**Phenylalanyltryptophan**

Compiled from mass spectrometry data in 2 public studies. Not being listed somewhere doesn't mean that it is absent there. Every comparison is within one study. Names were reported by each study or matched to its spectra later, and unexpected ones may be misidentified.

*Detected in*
• blood plasma (Homo sapiens); 2 studies
• blood serum (Homo sapiens); 1 study

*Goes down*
• high-dose glucagon infusion 71 h vs before infusion, in blood plasma of healthy adults with overweight or obesity: 1.7-fold (n=10)
• high-dose glucagon vs placebo, both at 71 h of infusion, in blood plasma of healthy adults with overweight or obesity: 1.8-fold (n=10)